Anti-sigma factor (SSHG_04362) in Streptomyces albus

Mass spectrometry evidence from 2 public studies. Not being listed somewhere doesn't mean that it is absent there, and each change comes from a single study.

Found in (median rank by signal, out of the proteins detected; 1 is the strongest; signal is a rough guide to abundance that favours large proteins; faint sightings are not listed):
  cultured cells [no. 410 of 1800 (2 studies, 350 to 460)]

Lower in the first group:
  1 copy of CYP119 vs control strain without CYP119, in Streptomyces albus cultures grown in test tubes for 1 day: 2.2× (n=6)
  3 copies of CYP119 vs control strain without CYP119, in Streptomyces albus cultures grown in test tubes for 1 day: 1.7× (n=6)